Plasmodium falciparum Uncharacterized protein (PF3D7_0405500) [Q8I1X4]

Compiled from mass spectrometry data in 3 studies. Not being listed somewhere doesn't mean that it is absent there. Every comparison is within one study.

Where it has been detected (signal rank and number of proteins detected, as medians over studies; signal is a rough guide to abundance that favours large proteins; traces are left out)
gametocytes: #2200 of 4300 (1 study)
cultured cells: #2300 of 3800 (2 studies, 1900 to 2700)
asexual blood stage (Plasmodium falciparum with Homo sapiens): #3200 of 5900 (1 study)

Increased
GID2 knockout vs wild type [Plasmodium falciparum parasites in cultured human red blood cells, whole cell lysate]: 2.2× (n=5)